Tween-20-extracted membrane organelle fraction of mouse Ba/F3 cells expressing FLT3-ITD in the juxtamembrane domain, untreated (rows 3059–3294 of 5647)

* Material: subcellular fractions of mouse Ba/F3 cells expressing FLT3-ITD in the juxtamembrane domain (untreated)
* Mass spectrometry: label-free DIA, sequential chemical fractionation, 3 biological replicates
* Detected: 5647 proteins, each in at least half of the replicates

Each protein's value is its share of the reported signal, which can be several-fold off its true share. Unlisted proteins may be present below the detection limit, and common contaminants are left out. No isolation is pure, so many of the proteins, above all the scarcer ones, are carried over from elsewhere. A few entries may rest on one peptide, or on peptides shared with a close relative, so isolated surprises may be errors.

| Rank | Gene name | Description | Share (ppm) | Seen in | Annotated in |
| --- | --- | --- | --- | --- | --- |
| 3059 | Gpsm3 | G-protein-signaling modulator 3 | 24 | 2/3 | cytoplasm |
| 3060 | Eif2b1 | Translation initiation factor eIF2B subunit alpha | 24 | 3/3 | cytoplasm and cytosol |
| 3061 | Fnta | Protein farnesyltransferase/geranylgeranyltransferase type-1 subunit alpha | 24 | 3/3 |  |
| 3062 | Fam3a | Protein FAM3A | 24 | 2/3 | secreted |
| 3063 | Xrcc6 | X-ray repair cross-complementing protein 6 | 24 | 3/3 | nucleus and chromosome |
| 3064 | Cdca8 | Borealin | 24 | 2/3 | nucleus and nucleolus |
| 3065 | Trmt11 | tRNA (guanine(10)-N(2))-methyltransferase TRMT11 | 24 | 3/3 | cytoplasm |
| 3066 | Rhot1 | Mitochondrial Rho GTPase 1 | 24 | 3/3 | mitochondrion |
| 3067 | Stxbp3 | Syntaxin-binding protein 3 | 24 | 3/3 | cytoplasm and cytosol |
| 3068 | Mak16 | Protein MAK16 homolog | 24 | 2/3 | nucleus and nucleolus |
| 3069 | Hells | Lymphocyte-specific helicase | 24 | 3/3 | nucleus |
| 3070 | Bles03 | UPF0696 protein C11orf68 homolog | 24 | 2/3 |  |
| 3071 | Dhx30 | ATP-dependent RNA helicase DHX30 | 24 | 3/3 | cytoplasm and mitochondrion |
| 3072 | Scrn3 | Secernin-3 | 24 | 3/3 |  |
| 3073 | Exosc6 | Exosome complex component MTR3 | 24 | 3/3 | cytoplasm and nucleus |
| 3074 | Acss2 | Acetyl-coenzyme A synthetase, cytoplasmic | 24 | 3/3 | cytoplasm and cytosol |
| 3075 | Srek1 | Splicing regulatory glutamine/lysine-rich protein 1 | 24 | 2/3 | nucleus |
| 3076 | Gabpa | GA-binding protein alpha chain | 24 | 3/3 | nucleus |
| 3077 | Wfs1 | Wolframin | 24 | 2/3 | endoplasmic reticulum and cytoplasmic vesicle |
| 3078 | Cnot1 | CCR4-NOT transcription complex subunit 1 | 24 | 3/3 | cytoplasm and p-body |
| 3079 | Usp25 | Ubiquitin carboxyl-terminal hydrolase 25 | 24 | 3/3 | cytoplasm and nucleus |
| 3080 | Commd9 | COMM domain-containing protein 9 | 24 | 3/3 | nucleus and cytoplasmic vesicle |
| 3081 | Tfb2m | Dimethyladenosine transferase 2, mitochondrial | 24 | 2/3 | mitochondrion |
| 3082 | Entpd6 | Ectonucleoside triphosphate diphosphohydrolase 6 | 24 | 2/3 | Golgi and secreted |
| 3083 | Upp1 | Uridine phosphorylase 1 | 24 | 3/3 |  |
| 3084 | Aga | N(4)-(beta-N-acetylglucosaminyl)-L-asparaginase | 24 | 3/3 | lysosome |
| 3085 | Rbm42 | RNA-binding protein 42 | 24 | 3/3 | nucleus and cytoplasm |
| 3086 | Adck1 | AarF domain-containing protein kinase 1 | 24 | 3/3 | mitochondrion |
| 3087 | Ilkap | Integrin-linked kinase-associated serine/threonine phosphatase 2C | 24 | 3/3 | cytoplasm |
| 3088 | Kdm3b | Lysine-specific demethylase 3B | 24 | 3/3 | nucleus |
| 3089 | Ovca2 | Esterase OVCA2 | 24 | 3/3 |  |
| 3090 | Wdr26 | WD repeat-containing protein 26 | 24 | 3/3 | cytoplasm and nucleus |
| 3091 | Smarca4 | SWI/SNF-related matrix-associated actin-dependent regulator of chromatin subfamily A member 4 | 24 | 3/3 | nucleus |
| 3092 | Edf1 | Endothelial differentiation-related factor 1 | 24 | 3/3 | cytoplasm and nucleus |
| 3093 | B3galnt2 | UDP-GalNAc:beta-1,3-N-acetylgalactosaminyltransferase 2 | 24 | 2/3 | Golgi and endoplasmic reticulum |
| 3094 | Ythdc1 | YTH domain-containing protein 1 | 24 | 2/3 | nucleus |
| 3095 | Gba2 | Non-lysosomal glucosylceramidase | 24 | 3/3 | endoplasmic reticulum and Golgi |
| 3096 | Gatb | Glutamyl-tRNA(Gln) amidotransferase subunit B, mitochondrial | 24 | 2/3 | mitochondrion |
| 3097 | S100a8 | Protein S100-A8 | 24 | 3/3 | secreted and cytoplasm |
| 3098 | Gk5 | Glycerol kinase 5 | 24 | 3/3 | cytoplasm |
| 3099 | Cercam | Inactive glycosyltransferase 25 family member 3 | 24 | 3/3 | endoplasmic reticulum |
| 3100 | Ttc13 |  | 24 | 3/3 |  |
| 3101 | Armc6 | Armadillo repeat-containing protein 6 | 24 | 2/3 |  |
| 3102 | Herc4 | Probable E3 ubiquitin-protein ligase HERC4 | 24 | 3/3 | cytoplasm and cytosol |
| 3103 | Adprhl2 |  | 24 | 3/3 |  |
| 3104 | Aurkb | Aurora kinase B | 24 | 3/3 | nucleus and chromosome |
| 3105 | Fadd | FAS-associated death domain protein | 24 | 3/3 | cytoplasm |
| 3106 | Vps33b | Vacuolar protein sorting-associated protein 33B | 24 | 3/3 | late endosome membrane and lysosome |
| 3107 | Pmvk | Phosphomevalonate kinase | 24 | 3/3 | cytoplasm and cytosol |
| 3108 | Chmp3 | Charged multivesicular body protein 3 | 24 | 3/3 | cytoplasm and cytosol |
| 3109 | Rps6ka1 | Ribosomal protein S6 kinase alpha-1 | 24 | 3/3 | nucleus and cytoplasm |
| 3110 | Bcl10 | B-cell lymphoma/leukemia 10 | 24 | 3/3 | cytoplasm and membrane raft |
| 3111 | Ndufa11 | NADH dehydrogenase [ubiquinone] 1 alpha subcomplex subunit 11 | 24 | 2/3 | mitochondrion |
| 3112 | Shc1 | SHC-transforming protein 1 | 24 | 3/3 | cytoplasm and cell junction |
| 3113 | Smpd1 | Sphingomyelin phosphodiesterase | 24 | 3/3 | lysosome and lipid droplet |
| 3114 | Stat5b | Signal transducer and activator of transcription 5B | 24 | 3/3 | cytoplasm and nucleus |
| 3115 | Dnajc2 | DnaJ homolog subfamily C member 2 | 24 | 3/3 | nucleus and cytoplasm |
| 3116 | Psip1 | PC4 and SFRS1-interacting protein | 24 | 3/3 | nucleus |
| 3117 | Siae | Sialate O-acetylesterase | 24 | 3/3 | lysosome and cytoplasm |
| 3118 | Wnk1 | Serine/threonine-protein kinase WNK1 | 24 | 3/3 | cytoplasm and nucleus |
| 3119 | Prim1 | DNA primase small subunit | 24 | 3/3 |  |
| 3120 | Slc44a2 | Choline transporter-like protein 2 | 23 | 3/3 | cell membrane and mitochondrion |
| 3121 | Tsr2 | Pre-rRNA-processing protein TSR2 homolog | 23 | 2/3 |  |
| 3122 | Pik3cg | Phosphatidylinositol 4,5-bisphosphate 3-kinase catalytic subunit gamma isoform | 23 | 3/3 | cytoplasm and cell membrane |
| 3123 | Wdr33 | pre-mRNA 3' end processing protein WDR33 | 23 | 2/3 | nucleus |
| 3124 | Tcf12 | Transcription factor 12 | 23 | 3/3 | nucleus |
| 3125 | Drg1 | Developmentally-regulated GTP-binding protein 1 | 23 | 3/3 | nucleus and cytoplasm |
| 3126 | Sap30bp | SAP30-binding protein | 23 | 3/3 | nucleus |
| 3127 | Cd84 | SLAM family member 5 | 23 | 3/3 | cell membrane |
| 3128 | Hdac2 | Histone deacetylase 2 | 23 | 3/3 | nucleus and cytoplasm |
| 3129 | Zfyve27 | Protrudin | 23 | 3/3 | recycling endosome membrane and endoplasmic reticulum |
| 3130 | Ccdc93 | Coiled-coil domain-containing protein 93 | 23 | 3/3 | early endosome |
| 3131 | Micos10 | MICOS complex subunit Mic10 | 23 | 2/3 | mitochondrion |
| 3132 | Syne3 | Nesprin-3 | 23 | 2/3 | nucleus and rough endoplasmic reticulum |
| 3133 | Hgs | Hepatocyte growth factor-regulated tyrosine kinase substrate | 23 | 3/3 | cytoplasm and early endosome membrane |
| 3134 | Pelp1 | Proline-, glutamic acid- and leucine-rich protein 1 | 23 | 3/3 | nucleus and nucleolus |
| 3135 | Ptgr1 | Prostaglandin reductase 1 | 23 | 3/3 | cytoplasm |
| 3136 | Scaf11 |  | 23 | 2/3 |  |
| 3137 | Arih1 | E3 ubiquitin-protein ligase ARIH1 | 23 | 3/3 | cytoplasm and nucleus |
| 3138 | Nup43 | Nucleoporin Nup43 | 23 | 3/3 | chromosome and centromere |
| 3139 | Jtb | Protein JTB | 23 | 2/3 | membrane and mitochondrion |
| 3140 | Zbtb8os | Protein archease | 23 | 3/3 |  |
| 3141 | Atxn3 | Ataxin-3 | 23 | 3/3 | nucleus and lysosome |
| 3142 | Commd7 | COMM domain-containing protein 7 | 23 | 3/3 | cytoplasmic vesicle |
| 3143 | Akap8 | A-kinase anchor protein 8 | 23 | 3/3 | nucleus and nucleolus |
| 3144 | Sbds | Ribosome maturation protein SBDS | 23 | 3/3 | cytoplasm and nucleus |
| 3145 | Rassf2 | Ras association domain-containing protein 2 | 23 | 3/3 | nucleus and cytoplasm |
| 3146 | Pop1 |  | 23 | 3/3 |  |
| 3147 | Thoc3 | THO complex subunit 3 | 23 | 3/3 | nucleus |
| 3148 | Srpk1 | SRSF protein kinase 1 | 23 | 3/3 | cytoplasm and nucleus |
| 3149 | Fam168a | Protein FAM168A | 23 | 3/3 |  |
| 3150 | Elp1 | Elongator complex protein 1 | 23 | 3/3 | cytoplasm and nucleus |
| 3151 | Mrpl33 | Large ribosomal subunit protein bL33m | 23 | 2/3 | mitochondrion |
| 3152 | Ylpm1 | YLP motif-containing protein 1 | 23 | 3/3 | nucleus |
| 3153 | Arrb1 | Beta-arrestin-1 | 23 | 3/3 | cytoplasm and nucleus |
| 3154 | Micu1 | Calcium uptake protein 1, mitochondrial | 23 | 3/3 | mitochondrion |
| 3155 | Jund | Transcription factor JunD | 23 | 3/3 | nucleus |
| 3156 | Esf1 | ESF1 homolog | 23 | 3/3 | nucleus and nucleolus |
| 3157 | Anapc1 | Anaphase-promoting complex subunit 1 | 23 | 3/3 |  |
| 3158 | Galnt2 | Polypeptide N-acetylgalactosaminyltransferase 2 | 23 | 2/3 | Golgi and secreted |
| 3159 | Alkbh5 | RNA demethylase ALKBH5 | 23 | 3/3 | nucleus |
| 3160 | Zc3h18 | Zinc finger CCCH domain-containing protein 18 | 23 | 2/3 | nucleus |
| 3161 | Smc6 | Structural maintenance of chromosomes protein 6 | 23 | 3/3 | nucleus and chromosome |
| 3162 | Ctdnep1 | CTD nuclear envelope phosphatase 1 | 23 | 3/3 | endoplasmic reticulum and nucleus |
| 3163 | Trappc1 | Trafficking protein particle complex subunit 1 | 23 | 3/3 | Golgi and endoplasmic reticulum |
| 3164 | Mgme1 | Mitochondrial genome maintenance exonuclease 1 | 23 | 2/3 | mitochondrion |
| 3165 | Nudt16l1 | Tudor-interacting repair regulator protein | 23 | 3/3 | nucleus |
| 3166 | Scrn2 | Secernin-2 | 23 | 3/3 |  |
| 3167 | Hs1bp3 | HCLS1-binding protein 3 | 23 | 3/3 |  |
| 3168 | Pip4k2a | Phosphatidylinositol 5-phosphate 4-kinase type-2 alpha | 23 | 3/3 | cell membrane and nucleus |
| 3169 | Pus10 | tRNA pseudouridine synthase Pus10 | 23 | 3/3 | nucleus and cytoplasm |
| 3170 | Acad11 | Acyl-CoA dehydrogenase family member 11 | 23 | 3/3 | peroxisome and mitochondrion |
| 3171 | Ttk | Dual specificity protein kinase TTK | 23 | 3/3 |  |
| 3172 | Cd2ap | CD2-associated protein | 23 | 3/3 | cytoplasm and cytoskeleton |
| 3173 | Uqcc1 | Ubiquinol-cytochrome c reductase complex assembly factor 1 | 23 | 2/3 | mitochondrion and cytoplasmic vesicle |
| 3174 | Abhd4 | (Lyso)-N-acylphosphatidylethanolamine lipase | 23 | 3/3 |  |
| 3175 | Tprg1l | Tumor protein p63-regulated gene 1-like protein | 22 | 2/3 | cytoplasmic vesicle and secretory vesicle |
| 3176 | Pin4 | Peptidyl-prolyl cis-trans isomerase NIMA-interacting 4 | 22 | 3/3 | nucleus and nucleolus |
| 3177 | Notch2 | Neurogenic locus notch homolog protein 2 | 22 | 3/3 | cell membrane and nucleus |
| 3178 | Tatdn1 | Deoxyribonuclease TATDN1 | 22 | 3/3 | nucleus |
| 3179 | Nbn | Nibrin | 22 | 3/3 | nucleus and chromosome |
| 3180 | Pdcd11 | Protein RRP5 homolog | 22 | 2/3 | nucleus and nucleolus |
| 3181 | Tmed3 | Transmembrane emp24 domain-containing protein 3 | 22 | 3/3 | endoplasmic reticulum and Golgi |
| 3182 | Syk | Tyrosine-protein kinase SYK | 22 | 3/3 | cell membrane and cytoplasm |
| 3183 | Edc3 | Enhancer of mRNA-decapping protein 3 | 22 | 3/3 | cytoplasm and p-body |
| 3184 | Chd8 | Chromodomain-helicase-DNA-binding protein 8 | 22 | 2/3 | nucleus |
| 3185 | Naa40 | N-alpha-acetyltransferase 40 | 22 | 3/3 | cytoplasm and nucleus |
| 3186 | Fam50a | Protein FAM50A | 22 | 3/3 | nucleus |
| 3187 | Gne | Bifunctional UDP-N-acetylglucosamine 2-epimerase/N-acetylmannosamine kinase | 22 | 2/3 | cytoplasm and cytosol |
| 3188 | Ccdc50 | Coiled-coil domain-containing protein 50 | 22 | 3/3 | cytoplasm |
| 3189 | Rock1 | Rho-associated protein kinase 1 | 22 | 3/3 | cytoplasm and cytoskeleton |
| 3190 | Auh | Methylglutaconyl-CoA hydratase, mitochondrial | 22 | 2/3 | mitochondrion |
| 3191 | Atp1a2 | Sodium/potassium-transporting ATPase subunit alpha-2 | 22 | 2/3 | membrane and cell membrane |
| 3192 | Nae1 | NEDD8-activating enzyme E1 regulatory subunit | 22 | 3/3 | cell membrane |
| 3193 | Ppil4 | Peptidyl-prolyl cis-trans isomerase-like 4 | 22 | 3/3 | nucleus |
| 3194 | Rrp15 | RRP15-like protein | 22 | 3/3 |  |
| 3195 | Pik3cd | Phosphatidylinositol 4,5-bisphosphate 3-kinase catalytic subunit delta isoform | 22 | 3/3 | cytoplasm |
| 3196 | Fxyd5 | FXYD domain-containing ion transport regulator 5 | 22 | 3/3 | cell membrane and basolateral cell membrane |
| 3197 | Prpf38b | Pre-mRNA-splicing factor 38B | 22 | 2/3 | nucleus |
| 3198 | Col4a3bp |  | 22 | 3/3 |  |
| 3199 | Xrcc5 | X-ray repair cross-complementing protein 5 | 22 | 3/3 | nucleus and nucleolus |
| 3200 | Scyl2 | SCY1-like protein 2 | 22 | 3/3 | cytoplasmic vesicle and clathrin-coated vesicle |
| 3201 | Lrrc57 | Leucine-rich repeat-containing protein 57 | 22 | 3/3 | membrane |
| 3202 | Gabarapl2 | Gamma-aminobutyric acid receptor-associated protein-like 2 | 22 | 3/3 | cytoplasmic vesicle and autophagosome |
| 3203 | Ddx23 |  | 22 | 2/3 |  |
| 3204 | Trmt6 | tRNA (adenine(58)-N(1))-methyltransferase non-catalytic subunit TRM6 | 22 | 2/3 | nucleus |
| 3205 | Dsp | Desmoplakin | 22 | 2/3 | cell junction and desmosome |
| 3206 | Nup205 |  | 22 | 3/3 |  |
| 3207 | Rbfa | Putative ribosome-binding factor A, mitochondrial | 22 | 2/3 | mitochondrion |
| 3208 | Trim9 | E3 ubiquitin-protein ligase TRIM9 | 22 | 2/3 | cytoplasm and cell projection |
| 3209 | Tmem106b | Transmembrane protein 106B | 22 | 3/3 | late endosome membrane and lysosome |
| 3210 | Dnaaf5 | Dynein axonemal assembly factor 5 | 22 | 3/3 | cytoplasm and cytoplasmic granule |
| 3211 | Ptpn18 | Tyrosine-protein phosphatase non-receptor type 18 | 22 | 3/3 | nucleus and cytoplasm |
| 3212 | Mtrf1l | Peptide chain release factor 1-like, mitochondrial | 22 | 2/3 | mitochondrion |
| 3213 | Dhrs3 | Short-chain dehydrogenase/reductase 3 | 22 | 3/3 | membrane |
| 3214 | Hpf1 | Histone PARylation factor 1 | 22 | 3/3 | chromosome and nucleus |
| 3215 | Glyr1 | Cytokine-like nuclear factor N-PAC | 22 | 2/3 | nucleus and chromosome |
| 3216 | Clu | Clusterin | 22 | 3/3 | secreted and nucleus |
| 3217 | Mtor | Serine/threonine-protein kinase mTOR | 22 | 3/3 | lysosome and endoplasmic reticulum |
| 3218 | Rabggta | Geranylgeranyl transferase type-2 subunit alpha | 22 | 3/3 |  |
| 3219 | Rbm38 | RNA-binding protein 38 | 22 | 2/3 | cytoplasm and cytosol |
| 3220 | Stam | Signal transducing adapter molecule 1 | 22 | 3/3 | cytoplasm and early endosome membrane |
| 3221 | Plekhf1 | Pleckstrin homology domain-containing family F member 1 | 22 | 3/3 | nucleus and cytoplasm |
| 3222 | Enah | Protein enabled homolog | 22 | 3/3 | cytoplasm and cytoskeleton |
| 3223 | Ctbs | Di-N-acetylchitobiase | 22 | 3/3 | lysosome |
| 3224 | Clk3 | Dual specificity protein kinase CLK3 | 22 | 3/3 | nucleus and cytoplasm |
| 3225 | Rras | Ras-related protein R-Ras | 22 | 3/3 | cell membrane |
| 3226 | Rbm22 | Pre-mRNA-splicing factor RBM22 | 22 | 3/3 | nucleus and cytoplasm |
| 3227 | Plrg1 | Pleiotropic regulator 1 | 22 | 3/3 | nucleus |
| 3228 | Kiaa2013 | Uncharacterized protein KIAA2013 | 22 | 2/3 | membrane |
| 3229 | Sdf2 | Stromal cell-derived factor 2 | 22 | 3/3 | secreted |
| 3230 | Cxxc1 | CXXC-type zinc finger protein 1 | 22 | 3/3 | nucleus |
| 3231 | Nt5dc1 | 5'-nucleotidase domain-containing protein 1 | 22 | 3/3 |  |
| 3232 | Vps35l | VPS35 endosomal protein-sorting factor-like | 22 | 3/3 | membrane and endosome |
| 3233 | Osbpl11 | Oxysterol-binding protein-related protein 11 | 22 | 3/3 | late endosome membrane and Golgi |
| 3234 | Csnk1a1 | Casein kinase I isoform alpha | 22 | 3/3 | cytoplasm and cytoskeleton |
| 3235 | Bloc1s1 | Biogenesis of lysosome-related organelles complex 1 subunit 1 | 22 | 3/3 | mitochondrion and cytoplasm |
| 3236 | Lclat1 | Lysocardiolipin acyltransferase 1 | 22 | 2/3 | endoplasmic reticulum |
| 3237 | Skp2 | S-phase kinase-associated protein 2 | 22 | 2/3 | cytoplasm and nucleus |
| 3238 | Tma7 | Translation machinery-associated protein 7 | 22 | 3/3 |  |
| 3239 | Ccnk | Cyclin-K | 22 | 3/3 | nucleus |
| 3240 | Prim2 | DNA primase large subunit | 22 | 3/3 |  |
| 3241 | Mfn2 | Mitofusin-2 | 22 | 2/3 | mitochondrion |
| 3242 | Thada | tRNA (32-2'-O)-methyltransferase regulator THADA | 22 | 3/3 |  |
| 3243 | Pdcd4 | Programmed cell death protein 4 | 22 | 3/3 | nucleus and cytoplasm |
| 3244 | Nudt3 | Diphosphoinositol polyphosphate phosphohydrolase 1 | 22 | 2/3 | cytoplasm and nucleus |
| 3245 | B4galt5 | Beta-1,4-galactosyltransferase 5 | 22 | 2/3 | Golgi |
| 3246 | Abhd12 | Lysophosphatidylserine lipase ABHD12 | 22 | 2/3 | endoplasmic reticulum and mitochondrion |
| 3247 | Sntb2 | Beta-2-syntrophin | 22 | 3/3 | membrane and cytoplasmic vesicle |
| 3248 | Rps19bp1 | Active regulator of SIRT1 | 21 | 3/3 | nucleus and nucleolus |
| 3249 | Ptpn2 | Tyrosine-protein phosphatase non-receptor type 2 | 21 | 3/3 | endoplasmic reticulum and nucleus |
| 3250 | Inpp5d | Phosphatidylinositol 3,4,5-trisphosphate 5-phosphatase 1 | 21 | 3/3 | cytoplasm and cell membrane |
| 3251 | Slc4a1ap |  | 21 | 3/3 |  |
| 3252 | Bbc3 | Bcl-2-binding component 3 | 21 | 3/3 | mitochondrion |
| 3253 | Tcn2 | Transcobalamin-2 | 21 | 2/3 | secreted |
| 3254 | Ctdp1 | RNA polymerase II subunit A C-terminal domain phosphatase | 21 | 3/3 | nucleus and cytoplasm |
| 3255 | Tln2 | Talin-2 | 21 | 2/3 | cytoplasm and cell junction |
| 3256 | Tbc1d23 | TBC1 domain family member 23 | 21 | 3/3 | Golgi and cytoplasmic vesicle |
| 3257 | Rnf5 | E3 ubiquitin-protein ligase RNF5 | 21 | 2/3 | cell membrane and mitochondrion |
| 3258 | Appl1 | DCC-interacting protein 13-alpha | 21 | 3/3 | early endosome membrane and nucleus |
| 3259 | Pacs1 | Phosphofurin acidic cluster sorting protein 1 | 21 | 3/3 | Golgi |
| 3260 | Limk2 | LIM domain kinase 2 | 21 | 3/3 | cytoplasm and cytoskeleton |
| 3261 | Ranbp9 | Ran-binding protein 9 | 21 | 3/3 | cytoplasm and cell membrane |
| 3262 | Mvb12a | Multivesicular body subunit 12A | 21 | 3/3 | cytoplasm and cytoskeleton |
| 3263 | Npepl1 | Probable aminopeptidase NPEPL1 | 21 | 2/3 |  |
| 3264 | Sppl2a | Signal peptide peptidase-like 2A | 21 | 2/3 | late endosome membrane and lysosome |
| 3265 | Slbp | Histone RNA hairpin-binding protein | 21 | 3/3 | cytoplasm and nucleus |
| 3266 | Wdr45 | WD repeat domain phosphoinositide-interacting protein 4 | 21 | 3/3 | preautophagosomal structure and cytoplasm |
| 3267 | Fkbp15 | FK506-binding protein 15 | 21 | 3/3 | cytoplasm and cell projection |
| 3268 | Dck | Deoxycytidine kinase | 21 | 2/3 | nucleus |
| 3269 | Nrbp1 | Nuclear receptor-binding protein | 21 | 3/3 | cytoplasm and cell cortex |
| 3270 | Opa3 | Optic atrophy 3 protein homolog | 21 | 2/3 | mitochondrion |
| 3271 | Ube3c | Ubiquitin-protein ligase E3C | 21 | 3/3 |  |
| 3272 | Nek6 | Serine/threonine-protein kinase Nek6 | 21 | 3/3 | cytoplasm and nucleus |
| 3273 | Ptpn4 | Tyrosine-protein phosphatase non-receptor type 4 | 21 | 2/3 | cell membrane and cytoplasm |
| 3274 | Abcb8 | Mitochondrial potassium channel ATP-binding subunit | 21 | 2/3 | mitochondrion |
| 3275 | Sf3b5 | Splicing factor 3B subunit 5 | 21 | 3/3 | nucleus |
| 3276 | Pdcd2 | Programmed cell death protein 2 | 21 | 3/3 | nucleus |
| 3277 | Pmf1 | Polyamine-modulated factor 1 | 21 | 3/3 | nucleus and chromosome |
| 3278 | Rrp1b | Ribosomal RNA processing protein 1 homolog B | 21 | 2/3 | nucleus and nucleolus |
| 3279 | Pelo | Protein pelota homolog | 21 | 3/3 | cytoplasm |
| 3280 | Utp3 | Something about silencing protein 10 | 21 | 3/3 | nucleus and nucleolus |
| 3281 | Psmd10 | 26S proteasome non-ATPase regulatory subunit 10 | 21 | 2/3 | cytoplasm and nucleus |
| 3282 | Trmt5 | tRNA (guanine(37)-N(1))-methyltransferase | 21 | 3/3 | mitochondrion and nucleus |
| 3283 | Baz1b | Tyrosine-protein kinase BAZ1B | 21 | 2/3 | nucleus |
| 3284 | Gtf2e1 | General transcription factor IIE subunit 1 | 21 | 3/3 | nucleus |
| 3285 | Trir | Telomerase RNA component interacting RNase | 21 | 3/3 |  |
| 3286 | Prtn3 | Myeloblastin | 21 | 3/3 | lysosome and secreted |
| 3287 | Ankle2 | Ankyrin repeat and LEM domain-containing protein 2 | 21 | 3/3 | endoplasmic reticulum |
| 3288 | 4930407I10Rik |  | 21 | 2/3 |  |
| 3289 | Commd8 | COMM domain-containing protein 8 | 21 | 3/3 | cytoplasm and nucleus |
| 3290 | Rnaseh2b | Ribonuclease H2 subunit B | 21 | 3/3 | nucleus |
| 3291 | Exosc7 | Exosome complex exonuclease RRP42 | 21 | 3/3 | nucleus and nucleolus |
| 3292 | B3GNT2 | N-acetyllactosaminide beta-1,3-N-acetylglucosaminyltransferase 2 | 21 | 3/3 | Golgi |
| 3293 | Exosc5 | Exosome complex component RRP46 | 21 | 3/3 | nucleus and nucleolus |
| 3294 | Nrm | Nurim | 21 | 2/3 | nucleus |